**Gut metabolites of gnotobiotic mice carrying a 13-member human synthetic microbiota, positive ion mode**

Germ-free female C57BL/6 mice were colonized with a defined community of 13 human gut bacteria, which lacks the mucin-degrading bacterium Akkermansia muciniphila. These mice were not immunized for experimental autoimmune encephalomyelitis. Their gut samples were profiled by liquid chromatography–mass spectrometry, detecting cations.

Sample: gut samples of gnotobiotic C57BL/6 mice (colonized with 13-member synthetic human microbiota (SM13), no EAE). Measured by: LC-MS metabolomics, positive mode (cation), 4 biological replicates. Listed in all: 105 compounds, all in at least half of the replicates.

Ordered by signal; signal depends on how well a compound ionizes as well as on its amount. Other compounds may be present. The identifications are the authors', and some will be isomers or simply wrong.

Urea; Proline; Glutamic acid; Taurine; Choline; Creatine; Alanine; Hydroxyproline; Aspartic acid; Creatinine; Allantoin; Lysine; 5-Hydroxyindoleacetic acid; Glycine; Ala-Ala; Thymine; Serine; Ornithine; Betaine; Threonine; Valine; Glutamine; Thymidine; Cadaverine.
1-Amino-2-propanol; N1-Acetylspermidine; Arginine; Leucine; Spermidine; Methionine; Tyrosine; Putrescine; N-Acetylglucosamine; Uridine: detected in 3 of 4; Citrulline; Isoleucine; Inosine; Histidine; Phenylalanine; Glycerophosphocholine: detected in 3 of 4; beta-Alanine; gamma-Butyrobetaine; 4-Guanidinobutanoic acid; 3-Amino-1,2-propanediol; N-Acetylputrescine; GABA; Anserine; Phosphorylcholine.
ADMA; Tryptophan; Adenosine; Argininosuccinic acid; N-Acetylornithine; Hypoxanthine; Pipecolic acid; S-Adenosylmethionine; Ophthalmic acid; 1-Methylnicotinamide; Homoserine; N8-Acetylspermidine; Guanosine: detected in 3 of 4; N-Acetylvaline; Methionine sulfoxide; N1,N12-Diacetylspermine; 3-Methylhistidine; N6,N6,N6-Trimethyllysine; 7-Methylguanine; Carnitine; N1,N8-Diacetylspermidine; Guanidinosuccinic acid; alpha-Methylserine: detected in 3 of 4; Pyridoxine.
Guanine; Nicotinamide; 5-Hydroxylysine; 2-Aminoadipic acid; Glucosaminic acid; Pyridoxal; Saccharopine: detected in 3 of 4; 5-Aminopentanoic acid: detected in 3 of 4; 6-Aminohexanoic acid; SDMA; Adenine; 3-Methylguanine; Trigonelline; Pyridoxamine; 1-Methyladenosine: detected in 3 of 4; 5'-Methylthioadenosine: detected in 3 of 4; Imidazoleacetic acid; CAR 2:0; Gly-Leu; Sarcosine: detected in 3 of 4; Agmatine; Guanidoacetic acid: detected in 3 of 4; 3-Aminoisobutyric acid; S-Adenosylhomocysteine: detected in 3 of 4.
Histamine; N-Acetylhistamine: detected in 3 of 4; Dimethylglycine: detected in 2 of 4; Urocanic acid: detected in 2 of 4; N6-Acetyllysine: detected in 2 of 4; N1-Acetylspermine: detected in 3 of 4; 2,4-Diaminobutyric acid: detected in 2 of 4; 2-Aminophenol: detected in 3 of 4; Acetylcholine: detected in 3 of 4.

Urea, proline, glutamic acid and taurine lead the list. Polyamines and their acetylated forms are present, including cadaverine, putrescine, spermidine and N1-acetylspermidine. Bacterial amino acid decarboxylation is a major source of these polyamines in the gut.